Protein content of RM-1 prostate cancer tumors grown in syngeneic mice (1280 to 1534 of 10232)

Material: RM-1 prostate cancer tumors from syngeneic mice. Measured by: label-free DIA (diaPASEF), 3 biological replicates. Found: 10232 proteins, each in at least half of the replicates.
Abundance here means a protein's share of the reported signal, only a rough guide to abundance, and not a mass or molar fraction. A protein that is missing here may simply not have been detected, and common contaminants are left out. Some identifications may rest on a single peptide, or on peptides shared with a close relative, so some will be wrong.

Gene	Description	Amount (%)
Rsu1	Ras suppressor protein 1	0.013
Gfm1	Elongation factor G, mitochondrial	0.013
Mavs	Mitochondrial antiviral-signaling protein	0.013
Mtatp8	ATP synthase F(0) complex subunit 8	0.013
Ptcd3	Small ribosomal subunit protein mS39	0.013
Numa1	Nuclear mitotic apparatus protein 1	0.013
Pnpt1	Polyribonucleotide nucleotidyltransferase 1, mitochondrial	0.013
Phf5a	PHD finger-like domain-containing protein 5A	0.013
Plod2	Procollagen-lysine,2-oxoglutarate 5-dioxygenase 2	0.013
Plod1	Procollagen-lysine,2-oxoglutarate 5-dioxygenase 1	0.013
Vps4b	Vacuolar protein sorting-associated protein 4B	0.013
Zyx	Zyxin	0.013
Blmh	Bleomycin hydrolase	0.013
Dap3	Small ribosomal subunit protein mS29	0.013
Capn1	Calpain-1 catalytic subunit	0.013
Gck	Hexokinase-4	0.013
Sri	Sorcin	0.013
Actbl2	Beta-actin-like protein 2	0.013
Hp1bp3	Heterochromatin protein 1-binding protein 3	0.013
Ptprd	Receptor-type tyrosine-protein phosphatase delta	0.013
Uqcr10	Cytochrome b-c1 complex subunit 9	0.013
Pfdn6	Prefoldin subunit 6	0.013
Ces1d	Carboxylesterase 1D	0.013
Cstf3	Cleavage stimulation factor subunit 3	0.013
Atp5mj	ATP synthase F(0) complex subunit j, mitochondrial	0.013
Serpinc1	Antithrombin-III	0.013
Itga6	Integrin alpha-6	0.013
Apool	MICOS complex subunit Mic27	0.013
Pnn	Pinin	0.013
Cacybp	Calcyclin-binding protein	0.013
Timm50	Mitochondrial import inner membrane translocase subunit TIM50	0.013
Arl3	ADP-ribosylation factor-like protein 3	0.013
Pgls	6-phosphogluconolactonase	0.013
Smc3	Structural maintenance of chromosomes protein 3	0.013
Ugdh	UDP-glucose 6-dehydrogenase	0.013
Lsm12	Protein LSM12	0.013
Dek	Protein DEK	0.013
Tnpo2	Transportin-2	0.013
Yars1	Tyrosine--tRNA ligase, cytoplasmic	0.013
Nucb2	Nucleobindin-2	0.013
Sbds	Ribosome maturation protein SBDS	0.013
Cfh	Complement factor H	0.013
Dhfr	Dihydrofolate reductase	0.013
Purb	Transcriptional regulator protein Pur-beta	0.013
Actr1a	Alpha-centractin	0.013
Cpsf6	Cleavage and polyadenylation specificity factor subunit 6	0.013
Mcam	Cell surface glycoprotein MUC18	0.013
Cog6	Conserved oligomeric Golgi complex subunit 6	0.013
Edc4	Enhancer of mRNA-decapping protein 4	0.013
Umps	Uridine 5'-monophosphate synthase	0.013
Gc	Vitamin D-binding protein	0.013
Ubap2l	Ubiquitin-associated protein 2-like	0.013
Has1	Hyaluronan synthase 1	0.013
Arfip1	Arfaptin-1	0.013
Arhgap17	Rho GTPase-activating protein 17	0.013
Ctps1	CTP synthase 1	0.013
Pum3	Pumilio homolog 3	0.013
Zmpste24	CAAX prenyl protease 1 homolog	0.013
Itga3	Integrin alpha-3	0.013
Tra2b	Transformer-2 protein homolog beta	0.013
Vps26a	Vacuolar protein sorting-associated protein 26A	0.013
Timm10	Mitochondrial import inner membrane translocase subunit Tim10	0.013
Selenot	Thioredoxin reductase-like selenoprotein T	0.013
Adrm1	Proteasomal ubiquitin receptor ADRM1	0.013
Vav3	Guanine nucleotide exchange factor VAV3	0.013
Ptpn1	Tyrosine-protein phosphatase non-receptor type 1	0.012
Zc3h11a	Zinc finger CCCH domain-containing protein 11A	0.012
Prkar1a	cAMP-dependent protein kinase type I-alpha regulatory subunit	0.012
Ndufb9	NADH dehydrogenase [ubiquinone] 1 beta subcomplex subunit 9	0.012
Dnm1l	Dynamin-1-like protein	0.012
Cyfip1	Cytoplasmic FMR1-interacting protein 1	0.012
Clpp	ATP-dependent Clp protease proteolytic subunit, mitochondrial	0.012
Srp68	Signal recognition particle subunit SRP68	0.012
Aebp1	Adipocyte enhancer-binding protein 1	0.012
Bola1	BolA-like protein 1	0.012
Rbm15	RNA-binding protein 15	0.012
Nampt	Nicotinamide phosphoribosyltransferase	0.012
Ndufb10	NADH dehydrogenase [ubiquinone] 1 beta subcomplex subunit 10	0.012
Grb2	Growth factor receptor-bound protein 2	0.012
Mob4	MOB-like protein phocein	0.012
Atp6v1g1	V-type proton ATPase subunit G 1	0.012
Acbd3	Golgi resident protein GCP60	0.012
Top2b	DNA topoisomerase 2-beta	0.012
Sf3a2	Splicing factor 3A subunit 2	0.012
Emc3	ER membrane protein complex subunit 3	0.012
Agps	Alkyldihydroxyacetonephosphate synthase, peroxisomal	0.012
Upf1	Regulator of nonsense transcripts 1	0.012
Stk24	Serine/threonine-protein kinase 24	0.012
Ap2m1	AP-2 complex subunit mu	0.012
Tomm40	Mitochondrial import receptor subunit TOM40 homolog	0.012
Prpf3	U4/U6 small nuclear ribonucleoprotein Prp3	0.012
Ddx19a	ATP-dependent RNA helicase DDX19A	0.012
Cndp2	Cytosolic non-specific dipeptidase	0.012
Ctnna1	Catenin alpha-1	0.012
Nasp	Nuclear autoantigenic sperm protein	0.012
Emc2	ER membrane protein complex subunit 2	0.012
Nploc4	Nuclear protein localization protein 4 homolog	0.012
Acacb	Acetyl-CoA carboxylase 2	0.012
Sae1	SUMO-activating enzyme subunit 1	0.012
Mob1a	MOB kinase activator 1A	0.012
Vma21	Vacuolar ATPase assembly integral membrane protein Vma21	0.012
Psmc5	26S proteasome regulatory subunit 8	0.012
Pigk	GPI-anchor transamidase	0.012
Atad1	Outer mitochondrial transmembrane helix translocase	0.012
Rab5a	Ras-related protein Rab-5A	0.012
Wars1	Tryptophan--tRNA ligase, cytoplasmic	0.012
Ptprc	Receptor-type tyrosine-protein phosphatase C	0.012
Postn	Periostin	0.012
Niban1	Protein Niban 1	0.012
Pdcd10	Programmed cell death protein 10	0.012
Upp1	Uridine phosphorylase 1	0.012
Znf207	BUB3-interacting and GLEBS motif-containing protein ZNF207	0.012
Prpf38a	Pre-mRNA-splicing factor 38A	0.012
Ftsj3	pre-rRNA 2'-O-ribose RNA methyltransferase FTSJ3	0.012
Sephs1	Selenide, water dikinase 1	0.012
Grhpr	Glyoxylate reductase/hydroxypyruvate reductase	0.012
Psmd5	26S proteasome non-ATPase regulatory subunit 5	0.012
Ralb	Ras-related protein Ral-B	0.012
Eif4g2	Eukaryotic translation initiation factor 4 gamma 2	0.012
Atp6v1g2	V-type proton ATPase subunit G 2	0.012
Map2k4	Dual specificity mitogen-activated protein kinase kinase 4	0.012
Hmox2	Heme oxygenase 2	0.012
Rpa1	Replication protein A 70 kDa DNA-binding subunit	0.012
Srpra	Signal recognition particle receptor subunit alpha	0.012
Ddx47	Probable ATP-dependent RNA helicase DDX47	0.012
Afg3l2	Mitochondrial inner membrane m-AAA protease component AFG3L2	0.012
Dbi	Acyl-CoA-binding protein	0.012
Syt5	Synaptotagmin-5	0.012
Srp54	Signal recognition particle subunit SRP54	0.012
Slc1a5	Neutral amino acid transporter B(0)	0.012
Col1a1	Collagen alpha-1(I) chain	0.012
Nckap1	Nck-associated protein 1	0.012
Psmb10	Proteasome subunit beta type-10	0.012
Ndufb11	NADH dehydrogenase [ubiquinone] 1 beta subcomplex subunit 11, mitochondrial	0.012
Arf6	ADP-ribosylation factor 6	0.011
Ak3	GTP:AMP phosphotransferase AK3, mitochondrial	0.011
Ctsz	Cathepsin Z	0.011
Dhrs1	Dehydrogenase/reductase SDR family member 1	0.011
Rpf2	Ribosome production factor 2 homolog	0.011
Cebpz	CCAAT/enhancer-binding protein zeta	0.011
Rrp9	U3 small nucleolar RNA-interacting protein 2	0.011
Apobr	Apolipoprotein B receptor	0.011
Nol11	Nucleolar protein 11	0.011
Cnih4	Protein cornichon homolog 4	0.011
H6pd	GDH/6PGL endoplasmic bifunctional protein	0.011
Gpx4	Phospholipid hydroperoxide glutathione peroxidase GPX4	0.011
Blvra	Biliverdin reductase A	0.011
Ctnnb1	Catenin beta-1	0.011
Imp4	U3 small nucleolar ribonucleoprotein protein IMP4	0.011
Ptpa	Serine/threonine-protein phosphatase 2A activator	0.011
Atp6v1e1	V-type proton ATPase subunit E 1	0.011
Selenof	Selenoprotein F	0.011
Idh3g	Isocitrate dehydrogenase [NAD] subunit gamma 1, mitochondrial	0.011
Ndufs4	NADH dehydrogenase [ubiquinone] iron-sulfur protein 4, mitochondrial	0.011
Xrn2	5'-3' exoribonuclease 2	0.011
Tcea1	Transcription elongation factor A protein 1	0.011
Myh14	Myosin-14	0.011
Rap2a	Ras-related protein Rap-2a	0.011
Myl1	Myosin light chain 1/3, skeletal muscle isoform	0.011
Rnps1	RNA-binding protein with serine-rich domain 1	0.011
Tbca	Tubulin-specific chaperone A	0.011
Hnrnpll	Heterogeneous nuclear ribonucleoprotein L-like	0.011
Tbl3	Transducin beta-like protein 3	0.011
Ndufb3	NADH dehydrogenase [ubiquinone] 1 beta subcomplex subunit 3	0.011
Ppp3ca	Protein phosphatase 3 catalytic subunit alpha	0.011
Lgmn	Legumain	0.011
Ubqln1	Ubiquilin-1	0.011
Isyna1	Inositol-3-phosphate synthase 1	0.011
Cops2	COP9 signalosome complex subunit 2	0.011
Nup155	Nuclear pore complex protein Nup155	0.011
Cd38	ADP-ribosyl cyclase/cyclic ADP-ribose hydrolase 1	0.011
Hrg	Histidine-rich glycoprotein	0.011
Apoa2	Apolipoprotein A-II	0.011
Nup43	Nucleoporin Nup43	0.011
Dpp3	Dipeptidyl peptidase 3	0.011
Myef2	Myelin expression factor 2	0.011
Drg1	Developmentally-regulated GTP-binding protein 1	0.011
Ubr5	E3 ubiquitin-protein ligase UBR5	0.011
Ddah2	Putative hydrolase DDAH2	0.011
Gprc5a	Retinoic acid-induced protein 3	0.011
Crebzf	CREB/ATF bZIP transcription factor	0.011
Adpgk	ADP-dependent glucokinase	0.011
Uap1l1	UDP-N-acetylhexosamine pyrophosphorylase-like protein 1	0.011
Lamtor1	Ragulator complex protein LAMTOR1	0.011
Ccdc47	PAT complex subunit CCDC47	0.011
Slc4a1	Band 3 anion transport protein	0.011
Snw1	SNW domain-containing protein 1	0.011
Pds5b	Sister chromatid cohesion protein PDS5 homolog B	0.011
Pygm	Glycogen phosphorylase, muscle form	0.011
Hmgb2	High mobility group protein B2	0.011
Spag9	C-Jun-amino-terminal kinase-interacting protein 4	0.011
Mrps34	Small ribosomal subunit protein mS34	0.011
Ncln	BOS complex subunit NCLN	0.011
Prkag1	5'-AMP-activated protein kinase subunit gamma-1	0.011
Rnmt	mRNA cap guanine-N(7) methyltransferase	0.011
Kpna6	Importin subunit alpha-7	0.011
Clpx	ATP-dependent clpX-like chaperone, mitochondrial	0.011
Serpina1c	Alpha-1-antitrypsin 1-3	0.011
Mep1b	Meprin A subunit beta	0.011
Ndufa7	NADH dehydrogenase [ubiquinone] 1 alpha subcomplex subunit 7	0.011
Pak2	Serine/threonine-protein kinase PAK 2	0.011
Nktr	NK-tumor recognition protein	0.011
Aaas	Aladin	0.011
Mrps9	Small ribosomal subunit protein uS9m	0.011
Dnajc8	DnaJ homolog subfamily C member 8	0.011
Cops4	COP9 signalosome complex subunit 4	0.011
Ttc4	Tetratricopeptide repeat protein 4	0.011
Clic5	Chloride intracellular channel protein 5	0.011
Gna11	Guanine nucleotide-binding protein subunit alpha-11	0.011
Mmut	Methylmalonyl-CoA mutase, mitochondrial	0.011
Ranbp3	Ran-binding protein 3	0.011
Hpcal1	Hippocalcin-like protein 1	0.011
Prkaa1	5'-AMP-activated protein kinase catalytic subunit alpha-1	0.011
Efl1	Elongation factor-like GTPase 1	0.011
Arl8b	ADP-ribosylation factor-like protein 8B	0.011
Utp4	U3 small nucleolar RNA-associated protein 4 homolog	0.011
Thoc2	THO complex subunit 2	0.011
Itih3	Inter-alpha-trypsin inhibitor heavy chain H3	0.011
Ly6e	Lymphocyte antigen 6E	0.011
Rnpep	Aminopeptidase B	0.011
Srp9	Signal recognition particle 9 kDa protein	0.011
Fdxr	NADPH:adrenodoxin oxidoreductase, mitochondrial	0.011
Nsdhl	Sterol-4-alpha-carboxylate 3-dehydrogenase, decarboxylating	0.011
Mrps5	Small ribosomal subunit protein uS5m	0.011
Nudt5	ADP-sugar pyrophosphatase	0.011
Oas1a	2'-5'-oligoadenylate synthase 1A	0.011
Coro1b	Coronin-1B	0.011
Tial1	Nucleolysin TIAR	0.011
Larp7	La-related protein 7	0.011
Cyrib	CYFIP-related Rac1 interactor B	0.011
Praf2	PRA1 family protein 2	0.011
Tmtc3	Protein O-mannosyl-transferase TMTC3	0.011
Shc1	SHC-transforming protein 1	0.011
Pfdn1	Prefoldin subunit 1	0.011
Wdr75	WD repeat-containing protein 75	0.011
Mars1	Methionine--tRNA ligase, cytoplasmic	0.011
Mri1	Methylthioribose-1-phosphate isomerase	0.011
Ndufs7	NADH dehydrogenase [ubiquinone] iron-sulfur protein 7, mitochondrial	0.011
Emc7	Endoplasmic reticulum membrane protein complex subunit 7	0.011
Fnbp4	Formin-binding protein 4	0.011
Pgam5	Serine/threonine-protein phosphatase PGAM5, mitochondrial	0.011
Csk	Tyrosine-protein kinase CSK	0.011
Rcn2	Reticulocalbin-2	0.011
Lamp2	Lysosome-associated membrane glycoprotein 2	0.011
Msh6	DNA mismatch repair protein Msh6	0.011
Snx1	Sorting nexin-1	0.011
Pdcd5	Programmed cell death protein 5	0.011
Cap2	Adenylyl cyclase-associated protein 2	0.011
Clptm1	Putative lipid scramblase CLPTM1	0.011
Naa50	N-alpha-acetyltransferase 50	0.01
Cpt1a	Carnitine O-palmitoyltransferase 1, liver isoform	0.01
Ndufaf2	NADH dehydrogenase [ubiquinone] 1 alpha subcomplex assembly factor 2	0.01
Smurf1	E3 ubiquitin-protein ligase SMURF1	0.01
Galnt2	Polypeptide N-acetylgalactosaminyltransferase 2	0.01
Fundc2	FUN14 domain-containing protein 2	0.01